== aconitate hydratase (PA0794) in Pseudomonas aeruginosa ==

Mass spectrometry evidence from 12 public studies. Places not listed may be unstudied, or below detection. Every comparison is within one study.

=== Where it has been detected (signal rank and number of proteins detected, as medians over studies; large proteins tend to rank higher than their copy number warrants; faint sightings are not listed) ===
- cultured cells [#360 of 2800 (9 studies, middle half 270 to 580)]
- cultured cells (Pseudomonas aeruginosa with Pseudomonas phage WCHPA-P1) [#400 of 3400 (1 study)]
- cultured cells (Pseudomonas aeruginosa with Pseudomonas phage phiKZ) [#700 of 3000 (2 studies, 590 to 810)]

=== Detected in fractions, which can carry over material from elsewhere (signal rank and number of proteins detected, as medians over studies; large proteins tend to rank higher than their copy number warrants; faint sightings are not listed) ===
- cultured cells, cell surface [#110 of 930 (1 study)]

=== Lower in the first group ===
- carbenicillin (4 h) vs untreated 4 h control, in Pseudomonas aeruginosa clinical isolate LESB58 grown in cation-adjusted Mueller-Hinton broth: 1.9-fold (n=4)